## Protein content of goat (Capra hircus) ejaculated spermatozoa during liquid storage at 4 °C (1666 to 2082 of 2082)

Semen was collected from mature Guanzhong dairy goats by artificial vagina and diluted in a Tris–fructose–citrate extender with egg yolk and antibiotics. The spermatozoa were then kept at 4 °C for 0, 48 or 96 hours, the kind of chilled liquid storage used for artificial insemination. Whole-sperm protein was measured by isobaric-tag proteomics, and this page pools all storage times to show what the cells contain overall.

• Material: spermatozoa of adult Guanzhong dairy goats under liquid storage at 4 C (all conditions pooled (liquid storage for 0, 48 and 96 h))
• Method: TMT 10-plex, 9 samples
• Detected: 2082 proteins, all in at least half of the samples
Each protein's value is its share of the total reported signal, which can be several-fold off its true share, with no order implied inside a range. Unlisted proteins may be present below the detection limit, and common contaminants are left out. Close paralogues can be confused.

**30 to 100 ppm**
Gene or accession	Protein name
CHI3L1	Chitinase-3-like protein 1
NP_001276035.1	alpha-mannosidase 2
XP_005676087.1	polypeptide N-acetylgalactosaminyltransferase 3
XP_005676548.2	carbamoyl-phosphate synthase [ammonia], mitochondrial
XP_005676767.1	eukaryotic translation initiation factor 3 subunit I
XP_005677278.1	nicastrin isoform X1
XP_005677640.1	protein S100-A11
XP_005677923.1	putative homeodomain transcription factor 1 isoform X1
XP_005677958.1	protein pitchfork
XP_005678314.1	quinone oxidoreductase
XP_005678451.1	UPF0587 protein C1orf123 homolog isoform X1
XP_005678585.1	nuclear autoantigenic sperm protein isoform X2
XP_005678956.1	uncharacterized protein LOC102175547
XP_005679139.1	semaphorin-3C
XP_005679394.1	biliverdin reductase A
XP_005679495.1	protein FAM71F2
XP_005679509.1	V-type proton ATPase subunit F
XP_005680017.1	LETM1 domain-containing protein 1 isoform X1
XP_005680149.3	keratin, type I cytoskeletal 18
XP_005680394.1	SPRY domain-containing protein 4
XP_005680528.1	leukotriene A-4 hydrolase isoform X2
XP_005681136.1	mitochondrial import receptor subunit TOM22 homolog
XP_005682407.1	eukaryotic translation initiation factor 3 subunit G isoform X2
XP_005682439.1	transmembrane protein 205
XP_005682699.2	complex III assembly factor LYRM7 isoform X2
XP_005683166.1	serine/threonine-protein phosphatase 2A 55 kDa regulatory subunit B beta isoform isoform X4
XP_005683230.1	40S ribosomal protein S14
XP_005683243.3	annexin A6 isoform X2
XP_005683439.1	dihydrofolate reductase isoform X1
XP_005683510.2	endoplasmic reticulum aminopeptidase 2
XP_005683811.1	annexin A1
XP_005683940.1	mitochondrial import receptor subunit TOM5 homolog
XP_005683978.1	endoplasmic reticulum resident protein 44
XP_005684314.2	calcineurin subunit B type 2
XP_005684428.2	low molecular weight phosphotyrosine protein phosphatase isoform X3
XP_005684830.1	40S ribosomal protein S12
XP_005685617.1	inactive ribonuclease-like protein 9
XP_005686035.1	protein phosphatase 1 regulatory subunit 36 isoform X4
XP_005686581.1	MORN repeat-containing protein 2
XP_005686747.1	ribose-5-phosphate isomerase
XP_005686895.1	poly(rC)-binding protein 1
XP_005688491.1	protein FAM209A
XP_005688694.2	brefeldin A-inhibited guanine nucleotide-exchange protein 2
XP_005689112.2	beta-lactamase-like protein 2
XP_005689215.1	eukaryotic translation initiation factor 3 subunit E
XP_005689306.2	leucine-rich repeat-containing protein 69
XP_005689425.3	matrilysin
XP_005689583.1	trafficking protein particle complex subunit 4 isoform X1
XP_005690948.2	aspartate--tRNA ligase, mitochondrial isoform X2
XP_005690974.1	testis-expressed sequence 35 protein isoform X3
XP_005691512.1	coiled-coil domain-containing protein 60
XP_005691846.1	alanine--tRNA ligase, cytoplasmic
XP_005692246.2	cytochrome b5 type B
XP_005692740.1	60S ribosomal protein L18
XP_005692896.1	orphan sodium- and chloride-dependent neurotransmitter transporter NTT5
XP_005693185.1	peptidyl-tRNA hydrolase 2, mitochondrial
XP_005693515.2	mitochondrial 2-oxoglutarate/malate carrier protein
XP_005694566.1	pantothenate kinase 3
XP_005695260.1	sec1 family domain-containing protein 1
XP_005695961.2	IQ domain-containing protein F3
XP_005696640.1	lymphocyte antigen 6 complex locus protein G5b
XP_005697585.1	ADP-ribosylation factor-like protein 6-interacting protein 1
XP_005697593.1	glycerophosphodiester phosphodiesterase 1 isoform X1
XP_005697599.3	IQ domain-containing protein K
XP_005698342.2	phosphoglycerate mutase 1
XP_005698443.3	phosphatidylinositol 4-kinase type 2-alpha
XP_005698541.1	long-chain-fatty-acid--CoA ligase 5 isoform X2
XP_005699147.2	60S ribosomal protein L36a-like
XP_005699799.2	DNA damage-binding protein 1
XP_005699856.1	4F2 cell-surface antigen heavy chain
XP_005700200.1	alpha-galactosidase A
XP_005700406.1	C1GALT1-specific chaperone 1
XP_005701143.2	motile sperm domain-containing protein 2 isoform X1
XP_013817887.2	cathepsin S
XP_013818317.2	schlafen-like protein 1
XP_013819368.1	protein MON2 homolog isoform X5
XP_013819384.1	serine hydroxymethyltransferase, mitochondrial isoform X2
XP_013819789.1	eukaryotic translation initiation factor 3 subunit L
XP_013819819.1	probable Xaa-Pro aminopeptidase 3 isoform X2
XP_013820855.2	vesicular integral-membrane protein VIP36 isoform X2
XP_013822162.1	centrosomal protein POC5 isoform X2
XP_013824497.1	UPF0598 protein C8orf82 homolog
XP_013824681.1	40S ribosomal protein S20
XP_013825598.1	TAR DNA-binding protein 43 isoform X2
XP_013827543.1	translational activator of cytochrome c oxidase 1
XP_013828560.1	trafficking protein particle complex subunit 6B isoform X2
XP_013829301.2	ubiquinol-cytochrome-c reductase complex assembly factor 2 isoform X2
XP_013829822.2	PITH domain-containing protein 1
XP_013830725.2	SEC23-interacting protein isoform X2
XP_013832067.1	putative uncharacterized protein CXorf58 homolog
XP_017893714.1	mesencephalic astrocyte-derived neurotrophic factor
XP_017893930.1	POC1 centriolar protein homolog A isoform X2
XP_017894034.1	histone H2A type 1-H
XP_017894272.1	diphosphoinositol polyphosphate phosphohydrolase 1
XP_017894408.1	cyclic AMP-dependent transcription factor ATF-6 beta isoform X4
XP_017894498.1	ran-binding protein 9
XP_017894534.1	spliceosome RNA helicase DDX39B
XP_017895043.1	WD repeat-containing protein 7 isoform X3
XP_017895502.1	cAMP-dependent protein kinase type I-beta regulatory subunit
XP_017895849.1	3-phosphoinositide-dependent protein kinase 1 isoform X2
XP_017896006.1	protein NipSnap homolog 2 isoform X1
XP_017896174.1	platelet-derived growth factor subunit A isoform X4
XP_017896297.1	FAD-linked sulfhydryl oxidase ALR
XP_017897284.1	BAG family molecular chaperone regulator 4
XP_017897298.1	beta-defensin 107A-like, partial
XP_017897568.1	beta-defensin 15 isoform X2
XP_017897620.1	3-oxoacyl-[acyl-carrier-protein] synthase, mitochondrial
XP_017898197.1	60S acidic ribosomal protein P2
XP_017898205.1	mitochondrial glutamate carrier 1
XP_017898557.1	ribonuclease inhibitor isoform X2
XP_017898856.1	chitinase domain-containing protein 1
XP_017899110.1	alcohol dehydrogenase
XP_017899469.1	phosphorylase b kinase regulatory subunit alpha, liver isoform
XP_017899706.1	membrane-associated progesterone receptor component 1
XP_017899861.1	RIMS-binding protein 3A
XP_017899949.1	cysteine-rich protein 1
XP_017900031.1	maestro heat-like repeat-containing protein family member 7 isoform X1
XP_017900228.1	septin-6 isoform X4
XP_017900846.1	V-type proton ATPase subunit S1
XP_017901270.1	glutamate--cysteine ligase regulatory subunit isoform X2
XP_017901483.1	myomegalin isoform X19
XP_017901648.1	tropomyosin alpha-3 chain isoform X12
XP_017901670.1	tctex1 domain-containing protein 2
XP_017901730.1	secretory carrier-associated membrane protein 3
XP_017901803.1	dnaJ homolog subfamily C member 28
XP_017901915.1	UDP-N-acetylhexosamine pyrophosphorylase isoform X3
XP_017901954.1	TIP41-like protein isoform X2
XP_017902400.1	dnaJ homolog subfamily B member 11
XP_017902796.1	solute carrier family 25 member 40 isoform X3
XP_017902845.1	leucine-rich repeat-containing protein 72
XP_017903065.1	nucleosome assembly protein 1-like 1 isoform X3
XP_017903165.1	poly(rC)-binding protein 2 isoform X15
XP_017903462.1	nuclear protein MDM1 isoform X2
XP_017903546.1	prostaglandin E synthase 3
XP_017903784.1	3-mercaptopyruvate sulfurtransferase isoform X1
XP_017904158.1	serine/threonine-protein kinase WNK1 isoform X16
XP_017904364.1	tubulin--tyrosine ligase-like protein 12
XP_017904493.1	acrosin
XP_017904512.1	transmembrane protease serine 12
XP_017904751.1	ubiquitin-conjugating enzyme E2 D3 isoform X2
XP_017904784.1	eukaryotic translation initiation factor 4E
XP_017905244.1	dihydropteridine reductase
XP_017905495.1	peptidyl-glycine alpha-amidating monooxygenase isoform X8
XP_017905617.1	polypeptide N-acetylgalactosaminyltransferase 10
XP_017905701.1	glucosamine-6-phosphate isomerase 1
XP_017905922.1	receptor expression-enhancing protein 6 isoform X4
XP_017906242.1	protein phosphatase 2C-like domain-containing protein 1
XP_017906533.1	hsp90 co-chaperone Cdc37
XP_017906570.1	dynamin-2 isoform X8
XP_017906811.1	dnaJ homolog subfamily C member 13
XP_017907338.1	uncharacterized protein C8orf74 homolog
XP_017907343.1	trafficking protein particle complex subunit 10 isoform X3
XP_017907830.1	mitoferrin-1 isoform X3
XP_017907851.1	dnaJ homolog subfamily A member 1
XP_017907874.1	spermatid-specific manchette-related protein 1 isoform X1
XP_017908043.1	trimeric intracellular cation channel type B
XP_017908270.1	spermatogenesis-associated protein 31A3
XP_017908595.1	uncharacterized protein C6orf203 homolog
XP_017908612.1	E3 ubiquitin-protein ligase HACE1 isoform X2
XP_017908952.1	ribonuclease T2
XP_017909377.1	galactocerebrosidase isoform X1
XP_017909407.1	maleylacetoacetate isomerase isoform X3
XP_017910004.1	ribonuclease K6
XP_017910105.1	phosphoenolpyruvate carboxykinase
XP_017910127.1	geranylgeranyl transferase type-2 subunit alpha
XP_017910169.1	E3 ubiquitin-protein ligase ARIH1 isoform X1
XP_017910236.1	epididymal-specific lipocalin-6
XP_017910243.1	LOW QUALITY PROTEIN: NADPH-dependent diflavin oxidoreductase 1
XP_017910263.1	dnaJ homolog subfamily C member 5G
XP_017910308.1	MICOS complex subunit MIC10 isoform X1
XP_017910338.1	inositol 1,4,5-trisphosphate receptor-interacting protein-like 1
XP_017910935.1	glutamine--fructose-6-phosphate aminotransferase [isomerizing] 1 isoform X1
XP_017911070.1	profilin-4
XP_017911669.1	prostaglandin-H2 D-isomerase
XP_017912089.1	vascular endothelial growth factor receptor 1
XP_017912189.1	copper-transporting ATPase 2 isoform X3
XP_017912363.1	WAP four-disulfide core domain protein 8
XP_017913014.1	tumor necrosis factor receptor superfamily member 6B
XP_017913208.1	short palate, lung and nasal epithelium carcinoma-associated protein 2B
XP_017913833.1	oxidation resistance protein 1 isoform X6
XP_017914101.1	trafficking protein particle complex subunit 9 isoform X6
XP_017914173.1	GDP-L-fucose synthase
XP_017914546.1	plasma protease C1 inhibitor
XP_017914554.1	mitochondrial import inner membrane translocase subunit Tim10 isoform X2
XP_017914890.1	beta-galactosidase-1-like protein 2 isoform X3
XP_017914926.1	rho-related GTP-binding protein RhoG
XP_017915288.1	serine/threonine-protein phosphatase 2A 65 kDa regulatory subunit A beta isoform isoform X1
XP_017916432.1	phosphatidylserine decarboxylase proenzyme, mitochondrial isoform X5
XP_017916579.1	basic leucine zipper and W2 domain-containing protein 1 isoform X2
XP_017916630.1	ras-related protein Rab-35 isoform X2
XP_017917747.1	programmed cell death protein 5
XP_017917769.1	xaa-Pro dipeptidase
XP_017917842.1	alpha-actinin-4 isoform X3
XP_017917916.1	flavin reductase (NADPH)
XP_017918754.1	uncharacterized protein C16orf78 homolog
XP_017918762.1	selenoprotein V
XP_017919076.1	mitochondrial dicarboxylate carrier
XP_017919550.1	STE20/SPS1-related proline-alanine-rich protein kinase
XP_017919582.1	coilin isoform X2
XP_017919654.1	low-density lipoprotein receptor-related protein 2 isoform X2
XP_017919892.1	reticulon-4 receptor-like 1
XP_017920466.1	CDGSH iron-sulfur domain-containing protein 3, mitochondrial
XP_017920566.1	heterogeneous nuclear ribonucleoprotein A3 isoform X3
XP_017920728.1	granulins
XP_017920907.1	COP9 signalosome complex subunit 1 isoform X4
XP_017920924.1	dnaJ homolog subfamily C member 10
XP_017921766.1	sorting nexin-6 isoform X2
XP_017921926.1	iron-sulfur protein NUBPL isoform X2
XP_017921949.1	WD repeat-containing protein 93 isoform X1
XP_017922212.1	glycosyltransferase 8 domain-containing protein 1 isoform X2
XP_017922585.1	voltage-dependent calcium channel subunit alpha-2/delta-2 isoform X2
XP_017922586.1	zinc finger MYND domain-containing protein 10 isoform X2
XP_017922713.1	LOW QUALITY PROTEIN: dolichyl-diphosphooligosaccharide--protein glycosyltransferase subunit 1

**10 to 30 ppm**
Gene or accession	Name
NP_001272596.1	osteopontin precursor
SDF4	45 kDa calcium-binding protein
XP_005675151.1	protein phosphatase inhibitor 2 isoform X2
XP_005675275.1	DCN1-like protein 1 isoform X2
XP_005676433.2	alsin isoform X2
XP_005677087.3	dolichyl-diphosphooligosaccharide--protein glycosyltransferase 48 kDa subunit
XP_005677213.1	succinate dehydrogenase cytochrome b560 subunit, mitochondrial
XP_005677280.1	coatomer subunit alpha isoform X2
XP_005677494.1	HCLS1-associated protein X-1 isoform X2
XP_005677570.1	protein S100-A8
XP_005678040.2	disintegrin and metalloproteinase domain-containing protein 30-like
XP_005679219.1	testin
XP_005679400.1	proteasome subunit alpha type-2
XP_005679479.2	hyaluronidase PH-20
XP_005679894.1	methionine aminopeptidase 2
XP_005679988.1	keratin, type II cytoskeletal 8
XP_005680569.1	ADP-ribosylation factor-like protein 1
XP_005680883.2	apoptosis facilitator Bcl-2-like protein 14
XP_005681701.2	serine protease inhibitor Kazal-type 2
XP_005682343.1	
XP_005682584.1	Q2KIF2 TREMBL:Q2KIF2 (Bos taurus) Similar to leucine-rich alpha-2-glycoprotein 1
XP_005682747.2	lamin-B1
XP_005683089.1	prefoldin subunit 1
XP_005683435.1	arginine--tRNA ligase, cytoplasmic
XP_005683816.2	endoplasmic reticulum metallopeptidase 1
XP_005684540.1	histidine triad nucleotide-binding protein 3
XP_005685248.1	TBC1 domain family member 21 isoform X2
XP_005685798.1	uncharacterized protein C15orf65 homolog
XP_005686084.1	synaptojanin-2-binding protein
XP_005686630.2	tetratricopeptide repeat protein 7A isoform X1
XP_005686942.1	nuclear receptor-binding protein isoform X1
XP_005688231.2	secretogranin-1
XP_005689309.2	2,4-dienoyl-CoA reductase, mitochondrial
XP_005689815.1	tripeptidyl-peptidase 1
XP_005690034.2	sialidase-3 isoform X1
XP_005690134.1	catalase
XP_005690475.2	polymeric immunoglobulin receptor
XP_005691009.2	ATP-dependent RNA helicase A isoform X1
XP_005691609.1	endoplasmic reticulum resident protein 29
XP_005692003.1	vacuolar protein sorting-associated protein 35
XP_005692435.1	delta(3,5)-Delta(2,4)-dienoyl-CoA isomerase, mitochondrial
XP_005692759.2	ruvB-like 2
XP_005693321.1	protein PROCA1 isoform X3
XP_005693512.1	beta-enolase isoform X2
XP_005695074.1	UPF0235 protein C15orf40 homolog
XP_005696044.1	transmembrane protein 89
XP_005698380.2	carboxypeptidase N catalytic chain
XP_005698629.2	spermadhesin Z13-like
XP_005699390.1	retinol-binding protein 3
XP_005699409.1	UPF0728 protein C10orf53 homolog
XP_005700707.2	40S ribosomal protein S4, X isoform
XP_005701798.1	transketolase-like protein 1 isoform X2
XP_013824184.1	beta-defensin 132
XP_013827017.2	aldehyde dehydrogenase family 16 member A1
XP_013827850.2	Ig-like V-type domain-containing protein FAM187A
XP_013829481.2	heat shock 70 kDa protein 1B
XP_013831237.2	probable asparagine--tRNA ligase, mitochondrial
XP_013832598.2	deoxyribonuclease-1-like 1, partial
XP_017893726.1	ruvB-like 1
XP_017894266.1	signal peptide, CUB and EGF-like domain-containing protein 3 isoform X2
XP_017894466.1	serpin B6-like
XP_017894623.1	mitochondrial calcium uniporter regulator 1
XP_017895361.1	PAS domain-containing serine/threonine-protein kinase
XP_017895555.1	nucleoside diphosphate kinase 3
XP_017895674.1	elongation factor Tu, mitochondrial
XP_017896225.1	PDZ domain-containing protein 9
XP_017896542.1	brain-specific serine protease 4 isoform X2
XP_017896625.1	testis-expressed sequence 36 protein
XP_017898012.1	CTP synthase 1 isoform X2
XP_017898160.1	glycerophosphodiester phosphodiesterase domain-containing protein 4-like
XP_017898169.1	uncharacterized protein C1orf50 homolog isoform X2
XP_017898393.1	putative hydroxypyruvate isomerase isoform X3
XP_017898539.1	glutathione S-transferase P
XP_017899265.1	pseudouridine-5-phosphatase
XP_017899749.1	cancer/testis antigen 47B-like
XP_017899882.1	stromal cell-derived factor 2-like protein 1
XP_017899892.1	synaptosomal-associated protein 29
XP_017900329.1	ubiquitin fusion degradation protein 1 homolog isoform X2
XP_017900358.1	reticulon-4 receptor
XP_017900516.1	small nuclear ribonucleoprotein Sm D3 isoform X2
XP_017900590.1	phosphoglucomutase-1 isoform X2
XP_017900967.1	cystathionine gamma-lyase isoform X2
XP_017901445.1	sodium/potassium-transporting ATPase subunit alpha-1
XP_017902125.1	dnaJ homolog subfamily B member 6 isoform X2
XP_017903592.1	ras-related protein Rab-5B
XP_017903700.1	cytoskeleton-associated protein 4
XP_017904224.1	pyridoxal phosphate phosphatase
XP_017904299.1	E3 ubiquitin-protein ligase RBX1 isoform X2
XP_017904762.1	histone H2A.Z
XP_017904798.1	multimerin-1
XP_017905351.1	huntingtin isoform X4
XP_017905446.1	epididymis-specific alpha-mannosidase-like
XP_017905471.1	solute carrier family 25 member 46
XP_017905811.1	catenin alpha-1
XP_017905930.1	DAZ-associated protein 1 isoform X3
XP_017905986.1	polypyrimidine tract-binding protein 1 isoform X3
XP_017906000.1	E3 ubiquitin-protein ligase RNF126 isoform X3
XP_017906200.1	histidine triad nucleotide-binding protein 1
XP_017906265.1	mitochondrial import inner membrane translocase subunit Tim13
XP_017906433.1	LOW QUALITY PROTEIN: complement C3
XP_017906948.1	regulator of nonsense transcripts 1 isoform X2
XP_017906957.1	SURP and G-patch domain-containing protein 2 isoform X2
XP_017907067.1	putative transferase CAF17, mitochondrial
XP_017907229.1	protein FAM170A isoform X1
XP_017907702.1	collagen alpha-1(XVIII) chain isoform X4
XP_017908352.1	arginase-1 isoform X1
XP_017908519.1	biotinidase isoform X2
XP_017908601.1	oxidoreductase NAD-binding domain-containing protein 1
XP_017908899.1	sorting nexin-9
XP_017908906.1	dynein light chain Tctex-type 1 isoform X1
XP_017908921.1	acetyl-CoA acetyltransferase, cytosolic
XP_017909067.1	60S acidic ribosomal protein P1
XP_017909833.1	UPF0568 protein C14orf166 homolog
XP_017909938.1	isovaleryl-CoA dehydrogenase, mitochondrial isoform X2
XP_017910321.1	prominin-2 isoform X1
XP_017910918.1	actin-related protein 2
XP_017910937.1	NFU1 iron-sulfur cluster scaffold homolog, mitochondrial
XP_017911245.1	LOW QUALITY PROTEIN: WD repeat-containing protein 38
XP_017911661.1	bromodomain-containing protein 3 isoform X2
XP_017911755.1	endoplasmic reticulum mannosyl-oligosaccharide 1,2-alpha-mannosidase isoform X3
XP_017911867.1	testis-expressed sequence 30 protein isoform X1
XP_017912914.1	tubulointerstitial nephritis antigen-like
XP_017913103.1	guanine nucleotide-binding protein G(s) subunit alpha isoform X4
XP_017913345.1	ral GTPase-activating protein subunit beta isoform X4
XP_017913402.1	14-3-3 protein beta/alpha
XP_017913454.1	TP53-regulating kinase
XP_017914326.1	mitochondrial fission factor isoform X5
XP_017914774.1	eukaryotic translation initiation factor 3 subunit M
XP_017914895.1	beta-galactosidase-1-like protein 3
XP_017916126.1	quinone oxidoreductase-like protein 2
XP_017916643.1	probable E3 ubiquitin-protein ligase HECTD4 isoform X5
XP_017916748.1	methionine--tRNA ligase, mitochondrial
XP_017917505.1	actin-related protein 3
XP_017917854.1	heterogeneous nuclear ribonucleoprotein L isoform X2
XP_017919173.1	probable low-specificity L-threonine aldolase 2
XP_017919534.1	CMT1A duplicated region transcript 4 protein isoform X2
XP_017920048.1	Y-box-binding protein 2 isoform X2
XP_017920875.1	tubulin-specific chaperone D isoform X2
XP_017921581.1	ubiquitin-protein ligase E3A isoform X3
XP_017921836.1	protein transport protein Sec23A
XP_017922000.1	ubiquitin thioesterase OTUB2
XP_017922042.1	ammonium transporter Rh type C
XP_017922158.1	dystroglycan
XP_017922167.1	serine protease 44-like
XP_017922540.1	protein kinase C delta type isoform X2
XP_017922665.1	programmed cell death 6-interacting protein
XP_017922666.1	3-ketoacyl-CoA thiolase, peroxisomal

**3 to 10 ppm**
Id	Name
XP_005675031.1	sodium/hydrogen exchanger 10
XP_005677481.2	pre-B-cell leukemia transcription factor-interacting protein 1 isoform X2
XP_005678557.1	EF-hand calcium-binding domain-containing protein 14
XP_005679252.1	probable C-mannosyltransferase DPY19L2
XP_005683614.2	lymphokine-activated killer T-cell-originated protein kinase
XP_005686406.1	deoxyguanosine kinase, mitochondrial isoform X2
XP_005686429.1	protease-associated domain-containing protein 1
XP_005686786.3	trans-Golgi network integral membrane protein 2
XP_005692710.1	serine/threonine-protein phosphatase 5
XP_005693361.2	gem-associated protein 4 isoform X2
XP_005694751.1	probable ATP-dependent RNA helicase DDX4
XP_005696287.1	protein CutA isoform X2
XP_005696625.1	sialidase-1
XP_013828804.1	cysteine-rich with EGF-like domain protein 1 isoform X2
XP_017893786.1	nuclease EXOG, mitochondrial isoform X1
XP_017894813.1	tudor domain-containing protein 6 isoform X2
XP_017895763.1	protein CLEC16A isoform X6
XP_017896659.1	ADP-ribosylation factor-like protein 3 isoform X1
XP_017896978.1	glutaredoxin-3
XP_017897119.1	multiple inositol polyphosphate phosphatase 1 isoform X1
XP_017897198.1	SH3 domain-containing protein 21 isoform X2
XP_017897524.1	acid ceramidase
XP_017898063.1	inorganic pyrophosphatase
XP_017899006.1	transmembrane protein 134 isoform X1
XP_017900445.1	uncharacterized protein LOC102177728
XP_017904195.1	V-type proton ATPase subunit E 1
XP_017906064.1	5-phosphohydroxy-L-lysine phospho-lyase isoform X3
XP_017906524.1	adrenodoxin-like protein, mitochondrial isoform X2
XP_017907089.1	heterogeneous nuclear ribonucleoprotein H isoform X2
XP_017908046.1	UV excision repair protein RAD23 homolog B
XP_017908318.1	ubiquitin carboxyl-terminal hydrolase 25 isoform X9
XP_017908357.1	collagen alpha-1(XII) chain isoform X2
XP_017908553.1	serine/threonine-protein phosphatase 6 regulatory ankyrin repeat subunit A isoform X5
XP_017908846.1	monofunctional C1-tetrahydrofolate synthase, mitochondrial
XP_017911116.1	phosphatidate phosphatase LPIN1 isoform X3
XP_017912242.1	probable 8-oxo-dGTP diphosphatase NUDT15
XP_017912773.1	adipocyte plasma membrane-associated protein isoform X2
XP_017913508.1	ubiquitin-conjugating enzyme E2 variant 1
XP_017915097.1	40S ribosomal protein S13
XP_017915132.1	tubulin-specific chaperone cofactor E-like protein
XP_017916597.1	trichoplein keratin filament-binding protein
XP_017917580.1	NEDD8-activating enzyme E1 regulatory subunit
XP_017918672.1	carcinoembryonic antigen-related cell adhesion molecule 6-like
XP_017920290.1	COP9 signalosome complex subunit 3 isoform X2
XP_017920926.1	tether containing UBX domain for GLUT4 isoform X1
XP_017922594.1	60S ribosomal protein L14

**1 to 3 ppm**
Id	Name
XP_005679577.1	intraflagellar transport protein 56
XP_005696499.3	glutamate--cysteine ligase catalytic subunit isoform X2
XP_013825225.2	putative lipoyltransferase 2, mitochondrial
XP_013832513.2	coiled-coil alpha-helical rod protein 1 isoform X3
XP_017894153.1	T-complex protein 11 homolog
XP_017894688.1	leukocyte elastase inhibitor
XP_017903874.1	retinoic acid receptor responder protein 1
XP_017906645.1	neuropathy target esterase isoform X7
XP_017911214.1	ribosome-recycling factor, mitochondrial
XP_017911567.1	ubiquitin-associated domain-containing protein 1 isoform X2
XP_017913906.1	calcium-binding protein 39